Title: IP16893p (CG34242-RA), Drosophila melanogaster [A1A6X2]

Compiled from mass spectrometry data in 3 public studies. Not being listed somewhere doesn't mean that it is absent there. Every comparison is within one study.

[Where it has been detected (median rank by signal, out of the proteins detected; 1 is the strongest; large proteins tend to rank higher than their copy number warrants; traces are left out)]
- larva | rank 1600 of 5000 (1 study)
- prepupa | rank 3900 of 6900 (1 study)

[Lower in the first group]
- P. entomophila infection (16 h) vs uninfected — dissected guts of adult male Drosophila melanogaster — 1.6× (n=5)
- P. entomophila infection (16 h) vs uninfected — dissected guts of adult female Drosophila melanogaster — 2.2× (n=5)
- salm knockdown vs wild type — indirect flight muscles of adult Drosophila melanogaster — 5.3× (n=2)

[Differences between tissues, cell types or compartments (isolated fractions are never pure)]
- jump muscle vs flight muscle — Drosophila melanogaster — 51× lower (n=2)